Title: sinu (Sinuous), Drosophila melanogaster

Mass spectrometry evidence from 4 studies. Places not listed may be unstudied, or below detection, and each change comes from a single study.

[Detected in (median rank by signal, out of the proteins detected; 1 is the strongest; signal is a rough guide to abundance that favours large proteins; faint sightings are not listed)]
head | no. 1800 of 5500 (2 studies, 1100 to 2500)
male accessory gland | no. 1000 of 1500 (1 study)

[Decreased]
indirect flight muscles of adult Drosophila melanogaster | salm knockdown vs wild type | 2.4× (n=2)